Glycine max LOC100815571 Uncharacterized protein

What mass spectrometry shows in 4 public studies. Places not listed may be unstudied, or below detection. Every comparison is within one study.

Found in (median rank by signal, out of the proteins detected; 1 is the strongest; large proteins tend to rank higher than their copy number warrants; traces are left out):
* miso (microbial community with Glycine max); no. 150 of 1200 (1 study)
* tofu; no. 300 of 1300 (1 study)
* leaf; no. 370 of 1400 (2 studies, 360 to 370)
* tempeh (microbial community with Glycine max); no. 400 of 1100 (1 study)
* leaf (Glycine max with Tetranychus urticae); no. 440 of 840 (1 study)
* alternative protein food; no. 2500 of 4300 (1 study)